# Escherichia coli Beta-ketoacyl-[acyl-carrier-protein] synthase III (fabH) [P0A6R0]

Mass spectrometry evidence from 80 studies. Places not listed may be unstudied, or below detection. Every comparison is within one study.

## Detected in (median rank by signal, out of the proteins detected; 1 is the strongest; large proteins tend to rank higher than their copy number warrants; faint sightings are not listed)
* cultured cells (Escherichia coli with Escherichia virus T7) — rank 330 of 2700 (1 study)
* cultured cells (Escherichia coli with Escherichia phage hildybeyeler) — rank 400 of 2400 (1 study)
* cultured cells (Escherichia coli with Piromyces finnis) — rank 350 of 1600 (1 study)
* cultured cells — rank 360 of 1600 (68 studies, middle half 310 to 450)
* adhered cells — rank 310 of 1000 (1 study)
* cultured cells (Escherichia coli with Eggerthella lenta) — rank 360 of 1300 (1 study)
* biofilm — rank 460 of 2100 (2 studies, 370 to 550)
* SNU-C5 cells (Homo sapiens with Escherichia coli) — rank 5900 of 9100 (1 study)

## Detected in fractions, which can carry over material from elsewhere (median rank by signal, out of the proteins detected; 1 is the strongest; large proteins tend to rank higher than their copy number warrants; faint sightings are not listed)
* cultured cells, soluble fraction — rank 290 of 2100 (1 study)
* cultured cells, 20S particles — rank 220 of 1100 (1 study)
* culture medium (Escherichia phage lambda with Escherichia coli) — rank 320 of 1500 (1 study)
* cultured cells, insoluble fraction — rank 400 of 1900 (3 studies, 210 to 500)

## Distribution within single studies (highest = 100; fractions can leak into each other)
* fractions of cultured cells: membrane vesicles 100, membrane vesicles, gradient fraction 8 95, membrane vesicles, gradient fraction 11 94, membrane vesicles, gradient fraction 10 83, down to membrane vesicles, gradient fraction 2 50
* fractions of cultured cells: Tris-soluble fraction 100

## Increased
* 90 min outgrowth vs stationary phase (0 min) [Escherichia coli K-12 cells growing in LB]: 3.3x (n=2)
* EPEC-0 infection (2 h) vs uninfected [human SNU-C5 colorectal cancer cells]: 3.8x (n=2)
* EPEC-1 infection (2 h) vs uninfected [human SNU-C5 colorectal cancer cells]: 17x (n=2)
* EPEC-2 infection (2 h) vs uninfected [human SNU-C5 colorectal cancer cells]: 15x (n=2)
* EPEC-1 TirAA infection (2 h) vs uninfected [human SNU-C5 colorectal cancer cells]: 20x (n=2)

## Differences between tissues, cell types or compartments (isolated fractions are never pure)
* Tris/Triton X-100-soluble fraction vs Tris-soluble fraction [Escherichia coli K-12 MG1655 cells grown in LB to early stationary phase]: quantified only in Tris-soluble (n=3)